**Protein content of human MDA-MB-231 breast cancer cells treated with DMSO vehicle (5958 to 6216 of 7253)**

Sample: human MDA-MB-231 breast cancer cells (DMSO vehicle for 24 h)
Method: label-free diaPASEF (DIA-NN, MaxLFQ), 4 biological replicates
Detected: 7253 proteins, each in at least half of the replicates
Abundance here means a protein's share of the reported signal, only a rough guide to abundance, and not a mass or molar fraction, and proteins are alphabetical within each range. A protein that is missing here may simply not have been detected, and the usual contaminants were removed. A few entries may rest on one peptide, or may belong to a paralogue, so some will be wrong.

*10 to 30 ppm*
ABHD17B, Alpha/beta hydrolase domain-containing protein 17B
ABLIM3, Actin-binding LIM protein 3
ACADS, Short-chain specific acyl-CoA dehydrogenase, mitochondrial
ACVR1, Activin receptor type-1
ADARB1, Double-stranded RNA-specific editase 1
ADRB2, Beta-2 adrenergic receptor
AGPAT4, 1-acyl-sn-glycerol-3-phosphate acyltransferase delta
AMDHD2, N-acetylglucosamine-6-phosphate deacetylase
AMMECR1L/AMMECR1, AMMECR1-like protein
AMOTL2, Angiomotin-like protein 2
ANKRD1, Ankyrin repeat domain-containing protein 1
ANKRD27, Ankyrin repeat domain-containing protein 27
AP1S3, AP-1 complex subunit sigma-3
AP4B1, AP-4 complex subunit beta-1
APEX2, DNA-(apurinic or apyrimidinic site) endonuclease 2
ARHGEF10, Rho guanine nucleotide exchange factor 10
ASMTL, Probable bifunctional dTTP/UTP pyrophosphatase/methyltransferase protein
ATG101, Autophagy-related protein 101
ATG2B, Autophagy-related protein 2 homolog B
ATG4C, Cysteine protease ATG4C
ATRN, Attractin
B4GALT7, Beta-1,4-galactosyltransferase 7
BAIAP2L1, BAR/IMD domain-containing adapter protein 2-like 1
BIRC5, Baculoviral IAP repeat-containing protein 5
BRAP, BRCA1-associated protein
BRCA2, Breast cancer type 2 susceptibility protein
BTD, Biotinidase
BTN3A3, Butyrophilin subfamily 3 member A3
C18orf21, UPF0711 protein C18orf21
C4BPA, C4b-binding protein alpha chain
C5orf24, UPF0461 protein C5orf24
CALCOCO1, Calcium-binding and coiled-coil domain-containing protein 1
CBX6, Chromobox protein homolog 6
CCDC106, Coiled-coil domain-containing protein 106
CCM2, Cerebral cavernous malformations 2 protein
CCNDBP1, Cyclin-D1-binding protein 1
CDC42SE2, CDC42 small effector protein 2
CDCA3, Cell division cycle-associated protein 3
CDK19, Cyclin-dependent kinase 19
CEP350, Centrosome-associated protein 350
CERS5, Ceramide synthase 5
CHCHD1, Small ribosomal subunit protein mS37
CKMT1A, Creatine kinase U-type, mitochondrial
CLEC16A, Protein CLEC16A
CLU, Clusterin
CNEP1R1, Nuclear envelope phosphatase-regulatory subunit 1
CNOT8, CCR4-NOT transcription complex subunit 8
CNST, Consortin
COA1, Cytochrome c oxidase assembly factor 1 homolog
COL12A1, Collagen alpha-1(XII) chain
COL6A3, Collagen alpha-3(VI) chain
COQ3, Ubiquinone biosynthesis O-methyltransferase, mitochondrial
CRABP2, Cellular retinoic acid-binding protein 2
CRTC2, CREB-regulated transcription coactivator 2
CSNK1G3, Casein kinase I isoform gamma-3
CSPG4, Chondroitin sulfate proteoglycan 4
CUX1, Protein CASP
CYP2U1, Cytochrome P450 2U1
DAPK1, Death-associated protein kinase 1
DFFB, DNA fragmentation factor subunit beta
DHX32, Putative pre-mRNA-splicing factor ATP-dependent RNA helicase DHX32
DIPK2A, Divergent protein kinase domain 2A
DMAC2, Distal membrane-arm assembly complex protein 2
DNAH2, Dynein axonemal heavy chain 2
DNAJC5, DnaJ homolog subfamily C member 5
DPY19L4, Probable C-mannosyltransferase DPY19L4
DPYSL4, Dihydropyrimidinase-related protein 4
DTNBP1, Dysbindin
DTWD2, tRNA-uridine aminocarboxypropyltransferase 2
EDEM1, ER degradation-enhancing alpha-mannosidase-like protein 1
EDEM2, ER degradation-enhancing alpha-mannosidase-like protein 2
EEF1AKMT1, EEF1A lysine methyltransferase 1
EMC9, ER membrane protein complex subunit 9
ERCC1, DNA excision repair protein ERCC-1
ERCC4, DNA repair endonuclease XPF
ERCC8, DNA excision repair protein ERCC-8
ESS2, Splicing factor ESS-2 homolog
EVI5, Ecotropic viral integration site 5 protein homolog
FAM168A, Protein FAM168A
FBXO11, F-box only protein 11
FIG4, Polyphosphoinositide phosphatase
FPGT, Fucose-1-phosphate guanylyltransferase
FRAS1, Extracellular matrix organizing protein FRAS1
FUT11, GDP-fucose protein O-fucosyltransferase 4
GCNT2, N-acetyllactosaminide beta-1,6-N-acetylglucosaminyl-transferase
GFER, FAD-linked sulfhydryl oxidase ALR
GLRX2, Glutaredoxin-2, mitochondrial
GNA12, Guanine nucleotide-binding protein subunit alpha-12
GON4L, GON-4-like protein
GPX4, Phospholipid hydroperoxide glutathione peroxidase GPX4
GTPBP6, Putative GTP-binding protein 6
HAUS2, HAUS augmin-like complex subunit 2
HECTD4, Probable E3 ubiquitin-protein ligase HECTD4
HFE, Hereditary hemochromatosis protein
HMGCR, 3-hydroxy-3-methylglutaryl-coenzyme A reductase
IBTK, Inhibitor of Bruton tyrosine kinase
IL1RAP, Interleukin-1 receptor accessory protein
INO80C, INO80 complex subunit C
IRF1/IRF2, Interferon regulatory factor 1
ITGA1, Integrin alpha-1
KAT8, Histone acetyltransferase KAT8
KDELR2, ER lumen protein-retaining receptor 2
KIAA1671, Uncharacterized protein KIAA1671
KIF21A, Kinesin-like protein KIF21A
L1RE1, LINE-1 retrotransposable element ORF1 protein
LARP6, La-related protein 6
LPCAT4, Lysophospholipid acyltransferase LPCAT4
LRRC41, Leucine-rich repeat-containing protein 41
LRRC8D, Volume-regulated anion channel subunit LRRC8D
LYSMD2, LysM and putative peptidoglycan-binding domain-containing protein 2
MADD, MAP kinase-activating death domain protein
MALSU1, Mitochondrial assembly of ribosomal large subunit protein 1
MAN2B2, Epididymis-specific alpha-mannosidase
MAP3K2, Mitogen-activated protein kinase kinase kinase 2
MB21D2, Nucleotidyltransferase MB21D2
MECOM, Histone-lysine N-methyltransferase MECOM
MED19, Mediator of RNA polymerase II transcription subunit 19
MGRN1, E3 ubiquitin-protein ligase MGRN1
MIDEAS, Mitotic deacetylase-associated SANT domain protein
MMACHC, Cyanocobalamin reductase / alkylcobalamin dealkylase
MND1, Meiotic nuclear division protein 1 homolog
MORC4, MORC family CW-type zinc finger protein 4
MOSPD1, Motile sperm domain-containing protein 1
MTIF3, Translation initiation factor IF-3, mitochondrial
MTNAP1, Mitochondrial nucleoid-associated protein 1
NAA38, N-alpha-acetyltransferase 38, NatC auxiliary subunit
NAV1, Neuron navigator 1
NAV3/NAV2, Neuron navigator 3
NFAT5, Nuclear factor of activated T-cells 5
NHLRC3, NHL repeat-containing protein 3
NLRP2, NACHT, LRR and PYD domains-containing protein 2
NPEPL1, Probable aminopeptidase NPEPL1
NSD3, Histone-lysine N-methyltransferase NSD3
NSMAF, Protein FAN
NUFIP1, FMR1-interacting protein NUFIP1
NUMBL, Numb-like protein
NXT1, NTF2-related export protein 1
OASL, 2'-5'-oligoadenylate synthase-like protein
OMA1, Metalloendopeptidase OMA1, mitochondrial
OSBPL2, Oxysterol-binding protein-related protein 2
PAPOLG, Poly(A) polymerase gamma
PCBD1, Pterin-4-alpha-carbinolamine dehydratase
PCCB, Propionyl-CoA carboxylase beta chain, mitochondrial
PDP2, [Pyruvate dehydrogenase [acetyl-transferring]]-phosphatase 2, mitochondrial
PDSS2, All trans-polyprenyl-diphosphate synthase PDSS2
PGPEP1, Pyroglutamyl-peptidase 1
PHF1, PHD finger protein 1
PHF2, Lysine-specific demethylase PHF2
PHKA1, Phosphorylase b kinase regulatory subunit alpha, skeletal muscle isoform
PIGG, GPI ethanolamine phosphate transferase 2, catalytic subunit
PIMREG, Protein PIMREG
PLA2G15, Lysosomal phospholipase A and acyltransferase
PLD2, Phospholipase D2
PNMA2, Paraneoplastic antigen Ma2
POGK, Pogo transposable element with KRAB domain
PPP2R2D, Serine/threonine-protein phosphatase 2A 55 kDa regulatory subunit B delta isoform
PRDM10, PR domain zinc finger protein 10
PRMT9, Protein arginine N-methyltransferase 9
PROS1, Vitamin K-dependent protein S
PRXL2C, Peroxiredoxin-like 2C
PTBP2, Polypyrimidine tract-binding protein 2
PTCD1, Pentatricopeptide repeat-containing protein 1, mitochondrial
QSER1, Glutamine and serine-rich protein 1
R3HDM4, R3H domain-containing protein 4
RAD17, Cell cycle checkpoint protein RAD17
RALGPS2, Ras-specific guanine nucleotide-releasing factor RalGPS2
RAP2C, Ras-related protein Rap-2c
RAPGEF2, Rap guanine nucleotide exchange factor 2
RASSF1, Ras association domain-containing protein 1
RBKS, Ribokinase
RBM18, Probable RNA-binding protein 18
RBM45, RNA-binding protein 45
RCN3, Reticulocalbin-3
RCSD1, CapZ-interacting protein
RELB, Transcription factor RelB
RHBDD2, Rhomboid domain-containing protein 2
RHPN2, Rhophilin-2
RIN2, Ras and Rab interactor 2
RMDN2, Regulator of microtubule dynamics protein 2
RNASET2, Ribonuclease T2
RNF13, E3 ubiquitin-protein ligase RNF13
RNF169, E3 ubiquitin-protein ligase RNF169
RNF170, E3 ubiquitin-protein ligase RNF170
RNF34, E3 ubiquitin-protein ligase RNF34
RNPC3, RNA-binding region-containing protein 3
RPP21, Ribonuclease P protein subunit p21
RSPRY1, RING finger and SPRY domain-containing protein 1
RUSC1, AP-4 complex accessory subunit RUSC1
SCYL3, Protein-associating with the carboxyl-terminal domain of ezrin
SDR39U1, Epimerase family protein SDR39U1
SEC14L1, SEC14-like protein 1
SELENOT, Thioredoxin reductase-like selenoprotein T
SESN2, Sestrin-2
SGO2, Shugoshin 2
SH3BP5L, SH3 domain-binding protein 5-like
SIK3, Serine/threonine-protein kinase SIK3
SIX4, Homeobox protein SIX4
SKP2, S-phase kinase-associated protein 2
SLC25A46, Mitochondrial outer membrane protein SLC25A46
SLC39A8, Metal cation symporter ZIP8
SLC49A4, Solute carrier family 49 member 4
SLC67A1, Solute carrier family 67 member A1
SMARCAL1, SWI/SNF-related matrix-associated actin-dependent regulator of chromatin subfamily A-like protein 1
SMARCD1, SWI/SNF-related matrix-associated actin-dependent regulator of chromatin subfamily D member 1
SMCR8, Guanine nucleotide exchange protein SMCR8
SNX33, Sorting nexin-33
SPATA20, Spermatogenesis-associated protein 20
SSX1, Protein SSX1
STK11IP, Serine/threonine-protein kinase 11-interacting protein
STN1, CST complex subunit STN1
SUMF1, Formylglycine-generating enzyme
SYNPO, Synaptopodin
SYS1, Protein SYS1 homolog
TAF12, Transcription initiation factor TFIID subunit 12
TAF5L, TAF5-like RNA polymerase II p300/CBP-associated factor-associated factor 65 kDa subunit 5L
TCF20, Transcription factor 20
TEAD3, Transcriptional enhancer factor TEF-5
TENT4B, Terminal nucleotidyltransferase 4B
TFDP1, Transcription factor Dp-1
THEM4, Acyl-coenzyme A thioesterase THEM4
TIGD2, Tigger transposable element-derived protein 2
TIMMDC1, Complex I assembly factor TIMMDC1, mitochondrial
TMEM120A, Transmembrane protein 120A
TMEM127, Transmembrane protein 127
TMEM208, Transmembrane protein 208
TMEM248, Transmembrane protein 248
TMEM35B, Transmembrane protein 35B
TMEM68, DGAT1/2-independent enzyme synthesizing storage lipids
TMT1A, Thiol S-methyltransferase TMT1A
TOPBP1, DNA topoisomerase 2-binding protein 1
TRMT61B, tRNA (adenine(58)-N(1))-methyltransferase, mitochondrial
TRPC4AP, Short transient receptor potential channel 4-associated protein
TRPT1, tRNA 2'-phosphotransferase 1
TSC22D4, TSC22 domain family protein 4
TSEN2, tRNA-splicing endonuclease subunit Sen2
TUBGCP5, Gamma-tubulin complex component 5
TVP23C/TVP23B, Golgi apparatus membrane protein TVP23 homolog C
TYW1, S-adenosyl-L-methionine-dependent tRNA 4-demethylwyosine synthase TYW1
UBAC1, Ubiquitin-associated domain-containing protein 1
UBE2J2, Ubiquitin-conjugating enzyme E2 J2
UBXN6, UBX domain-containing protein 6
UPRT, Uracil phosphoribosyltransferase homolog
VAMP4, Vesicle-associated membrane protein 4
WDR4, tRNA (guanine-N(7)-)-methyltransferase non-catalytic subunit WDR4
WDR59, GATOR2 complex protein WDR59
WIPI1, WD repeat domain phosphoinositide-interacting protein 1
XPC, DNA repair protein complementing XP-C cells
YAE1, Protein YAE1 homolog
YBEY, Endoribonuclease YbeY
YJU2B, Probable splicing factor YJU2B
YOD1, Ubiquitin thioesterase OTU1
ZBTB1, Zinc finger and BTB domain-containing protein 1
ZBTB43, Zinc finger and BTB domain-containing protein 43
ZBTB7A, Zinc finger and BTB domain-containing protein 7A
ZC3H8, Zinc finger CCCH domain-containing protein 8
ZDHHC13, Palmitoyltransferase ZDHHC13
ZDHHC6, Palmitoyltransferase ZDHHC6
ZER1, Protein zer-1 homolog
ZFYVE26, Zinc finger FYVE domain-containing protein 26